== ZEAMMB73_Zm00001d027533, LysM domain-containing GPI-anchored protein 2, Zea mays [A0A1D6JMW2] ==

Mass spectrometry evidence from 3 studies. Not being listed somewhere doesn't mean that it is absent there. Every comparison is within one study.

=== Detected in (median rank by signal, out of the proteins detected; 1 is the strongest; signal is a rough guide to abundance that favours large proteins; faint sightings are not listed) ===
- leaf  #360 of 1700 (1 study)
- root  #500 of 960 (1 study)
- leaf (Zea mays with Bipolaris maydis)  #450 of 680 (1 study)